**RnrL Ribonucleoside-diphosphate reductase large subunit in Drosophila melanogaster**

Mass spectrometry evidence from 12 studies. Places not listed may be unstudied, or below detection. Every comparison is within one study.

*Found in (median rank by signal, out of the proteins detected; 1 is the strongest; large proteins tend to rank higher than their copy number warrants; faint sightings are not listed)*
- preblastoderm embryo extract [#74 of 2500 (1 study)]
- S2R+ cells [#230 of 4200 (1 study)]
- embryo [#180 of 1600 (1 study)]
- S2 cells (Drosophila melanogaster with Cricket paralysis virus) [#270 of 1400 (1 study)]
- S2 cells [#270 of 1400 (1 study)]
- whole body [#1400 of 3100 (1 study)]
- prepupa [#2600 of 6900 (1 study)]
- larva [#2500 of 5100 (2 studies)]

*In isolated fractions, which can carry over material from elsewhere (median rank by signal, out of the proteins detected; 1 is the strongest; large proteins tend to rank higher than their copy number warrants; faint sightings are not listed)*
- L2-4 cells, soluble nuclear extract [#250 of 3800 (1 study)]
- L2-4 cells, chromatin [#340 of 3400 (1 study)]
- L2-4 cells, cytoplasm [#400 of 3300 (1 study)]
- L2-4 cells, membranes [#450 of 3900 (1 study)]
- ovarian somatic cells, chromatin [#200 of 690 (1 study)]
- embryo, nucleus [#580 of 3600 (1 study)]
- Kc167 cells, nucleus [#680 of 3600 (1 study)]
- L2-4 cells, final pellet [#990 of 3300 (1 study)]

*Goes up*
- RpS3 heterozygous mutant vs wild type [wing imaginal discs of third-instar larvae of Drosophila melanogaster]: 1.6-fold (n=3)

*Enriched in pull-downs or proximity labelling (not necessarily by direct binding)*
- Myc-GFP-Hakai long pull-down vs Myc-GFP alone [GFP-trap pull-downs from Drosophila S2R+ cells]: 4.5-fold (n=2)
- Myc-GFP-Hakai short pull-down vs Myc-GFP alone [GFP-trap pull-downs from Drosophila S2R+ cells]: 4.2-fold (n=2)